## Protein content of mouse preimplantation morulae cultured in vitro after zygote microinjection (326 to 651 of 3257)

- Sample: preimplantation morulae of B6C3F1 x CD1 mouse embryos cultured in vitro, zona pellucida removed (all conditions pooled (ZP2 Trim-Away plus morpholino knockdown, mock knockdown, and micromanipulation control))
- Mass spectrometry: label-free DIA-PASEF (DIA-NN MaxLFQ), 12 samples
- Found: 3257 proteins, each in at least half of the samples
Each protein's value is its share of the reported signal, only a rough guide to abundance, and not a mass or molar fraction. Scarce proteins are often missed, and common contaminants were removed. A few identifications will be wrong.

- Rab2a Ras-related protein Rab-2A	510 ppm
- Jpt2 Jupiter microtubule associated homolog 2	510 ppm
- Nexn Nexilin	500 ppm
- Pafah1b1 Platelet-activating factor acetylhydrolase IB subunit beta	500 ppm
- Adprh ADP-ribosylhydrolase ARH1	500 ppm
- Lonp1 Lon protease homolog, mitochondrial	500 ppm
- Tpm3 Tropomyosin 3, gamma	500 ppm
- Cisd1 CDGSH iron-sulfur domain-containing protein 1	500 ppm
- Nup62 Nuclear pore glycoprotein p62	500 ppm
- Paox Peroxisomal N(1)-acetyl-spermine/spermidine oxidase	500 ppm
- Pcna Proliferating cell nuclear antigen	490 ppm
- Naxe NAD(P)H-hydrate epimerase	490 ppm
- Anp32b Acidic leucine-rich nuclear phosphoprotein 32 family member B	490 ppm
- Cops2 COP9 signalosome complex subunit 2	490 ppm
- Ubqln1 Ubiquilin-1	490 ppm
- Apeh Acylamino-acid-releasing enzyme	490 ppm
- Ube2n Ubiquitin-conjugating enzyme E2 N	490 ppm
- Hnrnpdl Heterogeneous nuclear ribonucleoprotein D-like	490 ppm
- Fbxw21 F-box and WD-40 domain protein 21	490 ppm
- Aldh5a1 Succinate-semialdehyde dehydrogenase, mitochondrial	490 ppm
- Psmd9 26S proteasome non-ATPase regulatory subunit 9	480 ppm
- Pabpc1 Polyadenylate-binding protein 1	480 ppm
- Igbp1 Immunoglobulin-binding protein 1	480 ppm
- Rps14 Small ribosomal subunit protein uS11	480 ppm
- Cct5 T-complex protein 1 subunit epsilon	480 ppm
- Insrr Insulin receptor-related protein	480 ppm
- Fabp5 Fatty acid-binding protein 5	470 ppm
- Pgam1 Phosphoglycerate mutase 1	470 ppm
- Nsfl1c NSFL1 cofactor p47	470 ppm
- Psmb2 Proteasome subunit beta type-2	470 ppm
- Psma1 Proteasome subunit alpha type-1	470 ppm
- Nploc4 Nuclear protein localization protein 4 homolog	470 ppm
- Stoml2 Stomatin-like protein 2, mitochondrial	460 ppm
- Dnajb6 DnaJ homolog subfamily B member 6	460 ppm
- Hsd17b4 Peroxisomal multifunctional enzyme type 2	460 ppm
- Fbxw22 F-box and WD-40 domain protein 22	460 ppm
- Rps27 Small ribosomal subunit protein eS27	460 ppm
- Mapre1 Microtubule-associated protein RP/EB family member 1	460 ppm
- Rpl30 Large ribosomal subunit protein eL30	460 ppm
- Myl12a Myosin, light chain 12A, regulatory, non-sarcomeric	460 ppm
- Gabarapl2 Gamma-aminobutyric acid receptor-associated protein-like 2	460 ppm
- Vps16 Vacuolar protein sorting-associated protein 16 homolog	460 ppm
- Rplp0 Large ribosomal subunit protein uL10	460 ppm
- Acadm Medium-chain specific acyl-CoA dehydrogenase, mitochondrial	460 ppm
- Cops6 COP9 signalosome complex subunit 6	460 ppm
- Atp5pf ATP synthase peripheral stalk subunit F6, mitochondrial	460 ppm
- Tpd52l2 Tumor protein D54	450 ppm
- Vbp1 Prefoldin subunit 3	450 ppm
- H2ac21 Histone H2A type 2-B	450 ppm
- Pmm1 Phosphomannomutase 1	450 ppm
- Pdhb Pyruvate dehydrogenase E1 component subunit beta, mitochondrial	450 ppm
- Elob Elongin-B	450 ppm
- Rufy1 RUN and FYVE domain-containing protein 1	450 ppm
- Psmb1 Proteasome subunit beta type-1	450 ppm
- Ruvbl2 RuvB-like 2	450 ppm
- Copb2 Coatomer subunit beta'	440 ppm
- Fkbp1a Peptidyl-prolyl cis-trans isomerase FKBP1A	440 ppm
- Fam151a Protein FAM151A	440 ppm
- Ppib Peptidyl-prolyl cis-trans isomerase B	440 ppm
- Snx5 Sorting nexin-5	440 ppm
- Psma5 Proteasome subunit alpha type-5	440 ppm
- Rbm8a RNA-binding protein 8A	440 ppm
- Mat2b Methionine adenosyltransferase 2 subunit beta	440 ppm
- Eif3k Eukaryotic translation initiation factor 3 subunit K	440 ppm
- Cct2 T-complex protein 1 subunit beta	440 ppm
- Nudt3 Diphosphoinositol polyphosphate phosphohydrolase 1	440 ppm
- Ufm1 Ubiquitin-fold modifier 1	440 ppm
- Cycs Cytochrome c, somatic	430 ppm
- Hibadh 3-hydroxyisobutyrate dehydrogenase, mitochondrial	430 ppm
- Ctps2 CTP synthase 2	430 ppm
- Ddx19a ATP-dependent RNA helicase DDX19A	430 ppm
- Psma3 Proteasome subunit alpha type-3	430 ppm
- Uqcrc1 Cytochrome b-c1 complex subunit 1, mitochondrial	430 ppm
- Ptma Prothymosin alpha	430 ppm
- Sdhb Succinate dehydrogenase [ubiquinone] iron-sulfur subunit, mitochondrial	430 ppm
- Pls1 Plastin-1	430 ppm
- Pfn2 Profilin-2	430 ppm
- Polr2d DNA-directed RNA polymerase II subunit RPB4	430 ppm
- Psat1 Phosphoserine aminotransferase	430 ppm
- Ube2q2l E2 ubiquitin-conjugating enzyme	430 ppm
- Vamp3 Vesicle-associated membrane protein 3	430 ppm
- Rps3 Small ribosomal subunit protein uS3	420 ppm
- Pdlim1 PDZ and LIM domain protein 1	420 ppm
- Eif4e Eukaryotic translation initiation factor 4E	420 ppm
- Pdia6 Protein disulfide-isomerase A6	420 ppm
- Tbc1d15 TBC1 domain family member 15	420 ppm
- Ube2g1 Ubiquitin-conjugating enzyme E2 G1	420 ppm
- Strn Striatin	420 ppm
- Snx3 Sorting nexin-3	420 ppm
- Eno3 Beta-enolase	420 ppm
- Eif4a2 Eukaryotic initiation factor 4A-II	410 ppm
- Trim21 E3 ubiquitin-protein ligase TRIM21	410 ppm
- Gps1 COP9 signalosome complex subunit 1	410 ppm
- Ogdh 2-oxoglutarate dehydrogenase complex component E1	410 ppm
- Psmd4 26S proteasome non-ATPase regulatory subunit 4	410 ppm
- Txnl1 Thioredoxin-like protein 1	410 ppm
- Clta Clathrin light chain A	400 ppm
- Ctsd Cathepsin D	400 ppm
- Marchf5 E3 ubiquitin-protein ligase MARCHF5	400 ppm
- Tacc3 Transforming acidic coiled-coil-containing protein 3	400 ppm
- Nsf Vesicle-fusing ATPase	400 ppm
- Dnmt1 DNA (cytosine-5)-methyltransferase 1	400 ppm
- Atp5mk ATP synthase F(0) complex subunit k, mitochondrial	400 ppm
- Eif3j1 Eukaryotic translation initiation factor 3 subunit J-A	400 ppm
- Atp6v1g1 V-type proton ATPase subunit G 1	400 ppm
- Sfpq Splicing factor, proline- and glutamine-rich	390 ppm
- Tmed10 Transmembrane emp24 domain-containing protein 10	390 ppm
- Carhsp1 Calcium-regulated heat stable protein 1	390 ppm
- Actr2 Actin-related protein 2	390 ppm
- Srsf7 Serine/arginine-rich splicing factor 7	390 ppm
- Ube2v2 Ubiquitin-conjugating enzyme E2 variant 2	390 ppm
- Eif3g Eukaryotic translation initiation factor 3 subunit G	390 ppm
- Mtatp8 ATP synthase F(0) complex subunit 8	390 ppm
- S100a4 Protein S100-A4	380 ppm
- Cops5 COP9 signalosome complex subunit 5	380 ppm
- Btf3l4 Transcription factor BTF3 homolog 4	380 ppm
- Cdk5 Cyclin-dependent kinase 5	380 ppm
- Phpt1 14 kDa phosphohistidine phosphatase	380 ppm
- Ipo5 Importin-5	380 ppm
- Ppp2cb Serine/threonine-protein phosphatase 2A catalytic subunit beta isoform	380 ppm
- Eea1 Early endosome antigen 1	380 ppm
- Afg3l2 Mitochondrial inner membrane m-AAA protease component AFG3L2	380 ppm
- Lypla1 Acyl-protein thioesterase 1	380 ppm
- Eif3f Eukaryotic translation initiation factor 3 subunit F	380 ppm
- Ppp6r3 Serine/threonine-protein phosphatase 6 regulatory subunit 3	380 ppm
- Tmed9 Transmembrane emp24 domain-containing protein 9	370 ppm
- Ahcy Adenosylhomocysteinase	370 ppm
- Eif2s1 Eukaryotic translation initiation factor 2 subunit 1	370 ppm
- Cyc1 Cytochrome c1, heme protein, mitochondrial	370 ppm
- Ddt D-dopachrome decarboxylase	370 ppm
- Wbp2 WW domain-binding protein 2	370 ppm
- Rps10 Small ribosomal subunit protein eS10	360 ppm
- Dnajc7 DnaJ homolog subfamily C member 7	360 ppm
- Tcp1 T-complex protein 1 subunit alpha	360 ppm
- Kpnb1 Importin subunit beta-1	360 ppm
- Eef1g Elongation factor 1-gamma	360 ppm
- Ndufab1 Acyl carrier protein, mitochondrial	360 ppm
- Srsf2 Serine/arginine-rich splicing factor 2	360 ppm
- Nlrp4b NACHT, LRR and PYD domains-containing protein 4B	360 ppm
- Chchd6 Coiled-coil-helix-coiled-coil-helix domain containing 6	360 ppm
- Eif6 Eukaryotic translation initiation factor 6	360 ppm
- Mgst3 Glutathione S-transferase 3, mitochondrial	360 ppm
- Dcun1d1 DCN1-like protein	360 ppm
- Prmt1 Protein arginine N-methyltransferase 1	350 ppm
- QNG1 Queuosine 5'-phosphate N-glycosylase/hydrolase	350 ppm
- Cops7a COP9 signalosome complex subunit 7a	350 ppm
- Fam3c Protein FAM3C	350 ppm
- Ada Adenosine deaminase	350 ppm
- Ube2i SUMO-conjugating enzyme UBC9	350 ppm
- Glrx3 Glutaredoxin-3	350 ppm
- Gpx1 Glutathione peroxidase 1	350 ppm
- Lamtor1 Ragulator complex protein LAMTOR1	350 ppm
- Pin1 Peptidyl-prolyl cis-trans isomerase NIMA-interacting 1	350 ppm
- Pkp1 Plakophilin-1	350 ppm
- Mtap S-methyl-5'-thioadenosine phosphorylase	340 ppm
- Magoh Protein mago nashi homolog	340 ppm
- Ogdhl 2-oxoglutarate dehydrogenase-like, mitochondrial	340 ppm
- Cul1 Cullin-1	340 ppm
- Cmpk2 UMP-CMP kinase 2, mitochondrial	340 ppm
- Mthfd1 C-1-tetrahydrofolate synthase, cytoplasmic	340 ppm
- Prune1 Exopolyphosphatase PRUNE1	340 ppm
- Cox7a2 Cytochrome c oxidase subunit 7A2, mitochondrial	340 ppm
- Bub3 Mitotic checkpoint protein BUB3	340 ppm
- Cdh1 Cadherin-1	340 ppm
- Dnaaf5 Dynein axonemal assembly factor 5	340 ppm
- Fbp1 Fructose-1,6-bisphosphatase 1	330 ppm
- Elobl Elongin B-like	330 ppm
- Pgm2 Phosphopentomutase	330 ppm
- Ddah1 N(G),N(G)-dimethylarginine dimethylaminohydrolase 1	330 ppm
- Crip2 Cysteine-rich protein 2	330 ppm
- Chdh Choline dehydrogenase, mitochondrial	330 ppm
- Adk Adenosine kinase	330 ppm
- Cndp2 Cytosolic non-specific dipeptidase	330 ppm
- Strap Serine-threonine kinase receptor-associated protein	330 ppm
- Arf3/Arf1 ADP-ribosylation factor 3	330 ppm
- Rhoa Transforming protein RhoA	330 ppm
- Psmc3 26S proteasome regulatory subunit 6A	330 ppm
- Lancl1 Glutathione S-transferase LANCL1	330 ppm
- Mea1 Male-enhanced antigen 1	330 ppm
- Cltb Clathrin light chain B	320 ppm
- Copb1 Coatomer subunit beta	320 ppm
- Cstb Cystatin-B	320 ppm
- Hspa4 Heat shock 70 kDa protein 4	320 ppm
- Psap Prosaposin	320 ppm
- Nucb1 Nucleobindin-1	320 ppm
- Hspa2 Heat shock-related 70 kDa protein 2	320 ppm
- Ruvbl1 RuvB-like 1	320 ppm
- Ipo7 Importin-7	320 ppm
- Scp2 Sterol carrier protein 2	320 ppm
- Vma21 Vacuolar ATPase assembly integral membrane protein Vma21	320 ppm
- Syncrip Heterogeneous nuclear ribonucleoprotein Q	320 ppm
- Atp6v1a V-type proton ATPase catalytic subunit A	320 ppm
- Ccdc6 Coiled-coil domain-containing protein 6	320 ppm
- Eif2s2 Eukaryotic translation initiation factor 2 subunit 2	320 ppm
- Cope Coatomer subunit epsilon	320 ppm
- Caprin1 Caprin-1	320 ppm
- Bzw1 eIF5-mimic protein 2	320 ppm
- Paip1 Polyadenylate-binding protein-interacting protein 1	320 ppm
- Ldhd Probable D-lactate dehydrogenase, mitochondrial	320 ppm
- Ddx17 Probable ATP-dependent RNA helicase DDX17	310 ppm
- Bhmt Betaine--homocysteine S-methyltransferase 1	310 ppm
- Atp6v0d1 V-type proton ATPase subunit d 1	310 ppm
- Ube2l3 Ubiquitin-conjugating enzyme E2 L3	310 ppm
- Ppp1cc Serine/threonine-protein phosphatase PP1-gamma catalytic subunit	310 ppm
- Anxa1 Annexin A1	310 ppm
- Hspa1l Heat shock 70 kDa protein 1-like	310 ppm
- Lsm12 Protein LSM12	310 ppm
- Nckap1 Nck-associated protein 1	310 ppm
- Pcmt1 Protein-L-isoaspartate(D-aspartate) O-methyltransferase	310 ppm
- Usp14 Ubiquitin carboxyl-terminal hydrolase 14	310 ppm
- Slc25a31 ADP/ATP translocase 4	310 ppm
- Sumo2 Small ubiquitin-related modifier 2	310 ppm
- Eif3i Eukaryotic translation initiation factor 3 subunit I	310 ppm
- Sptan1 Spectrin alpha chain, non-erythrocytic 1	310 ppm
- Pbdc1 Protein PBDC1	310 ppm
- Lman2 Vesicular integral-membrane protein VIP36	310 ppm
- Gars1 Glycine--tRNA ligase	310 ppm
- Dpy30 Protein dpy-30 homolog	300 ppm
- Aldh6a1 Methylmalonate-semialdehyde/malonate-semialdehyde dehydrogenase [acylating], mitochondrial	300 ppm
- Cops3 COP9 signalosome complex subunit 3	300 ppm
- Psmd13 26S proteasome non-ATPase regulatory subunit 13	300 ppm
- Csnk2a1 Casein kinase II subunit alpha	300 ppm
- Psma4 Proteasome subunit alpha type-4	300 ppm
- Htra2 Serine protease HTRA2, mitochondrial	290 ppm
- Mien1 Migration and invasion enhancer 1	290 ppm
- Flnb Filamin-B	290 ppm
- Tpmt Thiopurine S-methyltransferase	290 ppm
- Pgp Glycerol-3-phosphate phosphatase	290 ppm
- Arih1 E3 ubiquitin-protein ligase ARIH1	290 ppm
- Slc25a3 Solute carrier family 25 member 3	290 ppm
- Rps20 Small ribosomal subunit protein uS10	290 ppm
- Cdc37 Hsp90 co-chaperone Cdc37	280 ppm
- Psmd11 26S proteasome non-ATPase regulatory subunit 11	280 ppm
- Cox6c Cytochrome c oxidase subunit 6C	280 ppm
- Atp6v1b2 V-type proton ATPase subunit B, brain isoform	280 ppm
- Eif1ax Eukaryotic translation initiation factor 1A, X-chromosomal	280 ppm
- Hars1 Histidine--tRNA ligase, cytoplasmic	280 ppm
- Aprt Adenine phosphoribosyltransferase	280 ppm
- Usp5 Ubiquitin carboxyl-terminal hydrolase 5	280 ppm
- Psma6 Proteasome subunit alpha type-6	280 ppm
- Atg16l1 Autophagy-related protein 16-1	280 ppm
- Adh5 Alcohol dehydrogenase class-3	280 ppm
- Khsrp Far upstream element-binding protein 2	280 ppm
- Etfb Electron transfer flavoprotein subunit beta	280 ppm
- Cdv3 Protein CDV3	280 ppm
- Blmh Bleomycin hydrolase	280 ppm
- Gm2a Ganglioside GM2 activator	280 ppm
- Actr3 Actin-related protein 3	280 ppm
- Ndufv1 NADH dehydrogenase [ubiquinone] flavoprotein 1, mitochondrial	280 ppm
- Hmgb1 High mobility group protein B1	280 ppm
- Impdh1 Inosine-5'-monophosphate dehydrogenase 1	280 ppm
- Ppp1r7 Protein phosphatase 1 regulatory subunit 7	280 ppm
- Lasp1 LIM and SH3 domain protein 1	270 ppm
- Etfa Electron transfer flavoprotein subunit alpha, mitochondrial	270 ppm
- Vps26a Vacuolar protein sorting-associated protein 26A	270 ppm
- Cmpk1 UMP-CMP kinase	270 ppm
- Pdap1 28 kDa heat- and acid-stable phosphoprotein	270 ppm
- Fbxw28 F-box and WD-40 domain protein 28	270 ppm
- Oog4 Oog4 protein	270 ppm
- Acot7 Cytosolic acyl coenzyme A thioester hydrolase	270 ppm
- Aimp1 Aminoacyl tRNA synthase complex-interacting multifunctional protein 1	270 ppm
- Tfam Transcription factor A, mitochondrial	270 ppm
- Fubp1 Far upstream element-binding protein 1	270 ppm
- Atp5pb ATP synthase peripheral stalk subunit b, mitochondrial	270 ppm
- Metap2 Methionine aminopeptidase 2	270 ppm
- Copz1 Coatomer subunit zeta-1	270 ppm
- Nln Neurolysin, mitochondrial	270 ppm
- Eif4e3 Eukaryotic translation initiation factor 4E type 3	260 ppm
- Tigar Fructose-2,6-bisphosphatase TIGAR	260 ppm
- Echs1 Enoyl-CoA hydratase, mitochondrial	260 ppm
- Eif3e Eukaryotic translation initiation factor 3 subunit E	260 ppm
- Pacsin2 Protein kinase C and casein kinase substrate in neurons protein 2	260 ppm
- Psmb3 Proteasome subunit beta type-3	260 ppm
- Itsn1 Intersectin-1	260 ppm
- Atic Bifunctional purine biosynthesis protein ATIC	260 ppm
- Sgta Small glutamine-rich tetratricopeptide repeat-containing protein alpha	260 ppm
- Calb1 Calbindin	260 ppm
- Sae1 SUMO-activating enzyme subunit 1	260 ppm
- Cpt2 Carnitine O-palmitoyltransferase 2, mitochondrial	260 ppm
- Krt18 Keratin, type I cytoskeletal 18	260 ppm
- Pgls 6-phosphogluconolactonase	260 ppm
- Gatd3 Glutamine amidotransferase-like class 1 domain-containing protein 3, mitochondrial	260 ppm
- Gclm Glutamate--cysteine ligase regulatory subunit	260 ppm
- Sec61b Protein transport protein Sec61 subunit beta	250 ppm
- Tardbp TAR DNA-binding protein 43	250 ppm
- Ube2m NEDD8-conjugating enzyme Ubc12	250 ppm
- Wdr5 WD repeat-containing protein 5	250 ppm
- Pdcd6ip Programmed cell death 6-interacting protein	250 ppm
- Lsm1 U6 snRNA-associated Sm-like protein LSm1	250 ppm
- Upp1 Uridine phosphorylase 1	250 ppm
- Rrm2 Ribonucleoside-diphosphate reductase subunit M2	250 ppm
- Psmc2 26S proteasome regulatory subunit 7	250 ppm
- Ahcyl1 S-adenosylhomocysteine hydrolase-like protein 1	250 ppm
- Idh1 Isocitrate dehydrogenase [NADP] cytoplasmic	250 ppm
- Arcn1 Coatomer subunit delta	250 ppm
- Lsm5 U6 snRNA-associated Sm-like protein LSm5	250 ppm
- Rpl12 Large ribosomal subunit protein uL11	250 ppm
- Hsbp1 Heat shock factor-binding protein 1	250 ppm
- Ddx1 ATP-dependent RNA helicase DDX1	250 ppm
- Eef2k Eukaryotic elongation factor 2 kinase	250 ppm
- Rnh1 Ribonuclease inhibitor	240 ppm
- Dut Deoxyuridine 5'-triphosphate nucleotidohydrolase	240 ppm
- H1-5 Histone H1.5	240 ppm
- Jpt1 Jupiter microtubule associated homolog 1	240 ppm
- Hpcal1 Hippocalcin-like protein 1	240 ppm
- Cuta Protein CutA	240 ppm
- Timm8a1 Mitochondrial import inner membrane translocase subunit Tim8 A	240 ppm
- Chchd3 MICOS complex subunit Mic19	240 ppm
- Akr7a2 Aflatoxin B1 aldehyde reductase member 2	240 ppm
- Uqcrb Cytochrome b-c1 complex subunit 7	240 ppm
- Ppm1a Protein phosphatase 1A	240 ppm
- Pam16 Mitochondrial import inner membrane translocase subunit TIM16	240 ppm
- Gcsh Glycine cleavage system H protein, mitochondrial	240 ppm
- Por NADPH--cytochrome P450 reductase	240 ppm
- Atxn2l Ataxin-2-like protein	240 ppm
- Rrm2b Ribonucleoside-diphosphate reductase subunit M2 B	240 ppm
- Pgd 6-phosphogluconate dehydrogenase, decarboxylating	240 ppm
- Ldhc L-lactate dehydrogenase C chain	240 ppm
- Anp32a Acidic leucine-rich nuclear phosphoprotein 32 family member A	240 ppm
- Rab6a Ras-related protein Rab-6A	240 ppm
- Ube4b Ubiquitin conjugation factor E4 B	230 ppm
- Eif5 Eukaryotic translation initiation factor 5	230 ppm
- Taldo1 Transaldolase	230 ppm
- Ndufs3 NADH dehydrogenase [ubiquinone] iron-sulfur protein 3, mitochondrial	230 ppm
- Tnpo1 Transportin-1	230 ppm
- Copg1 Coatomer subunit gamma-1	230 ppm